## SESA5 – 2S seed storage protein 5, Arabidopsis thaliana

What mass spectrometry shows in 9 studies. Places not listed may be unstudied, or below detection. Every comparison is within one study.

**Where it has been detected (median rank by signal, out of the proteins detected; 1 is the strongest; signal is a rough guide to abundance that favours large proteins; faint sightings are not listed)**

dry seed [rank 9 of 2800 (1 study)]
seed [rank 10 of 1400 (3 studies, 8 to 16)]
whole plant [rank 2600 of 4600 (1 study)]

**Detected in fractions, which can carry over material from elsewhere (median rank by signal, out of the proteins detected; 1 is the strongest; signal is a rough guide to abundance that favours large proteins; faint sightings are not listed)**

seed, monosomes [rank 230 of 6300 (1 study)]
germinating seed, heat-stable proteome [rank 67 of 490 (1 study)]
seed, polysomes [rank 230 of 5300 (1 study)]
seed, heat-stable proteome [rank 52 of 250 (1 study)]

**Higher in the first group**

150 mM NaCl for 2 days vs untreated, in Col-0 [seedlings of Arabidopsis thaliana Col-0]: quantified only in Col-0 salt (n=3)
rof1 rof2 double mutant vs wild type, both at 22 °C [rof1 rof2 double mutant Arabidopsis thaliana seedlings vs wild-type Arabidopsis thaliana seedlings]: 37x (n=3)

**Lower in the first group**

48 h vs 26 h after imbibition [seeds of Arabidopsis thaliana Col-0]: 2.9x (n=3)
72 h vs 48 h after imbibition [seeds of Arabidopsis thaliana Col-0]: 3.8x (n=3)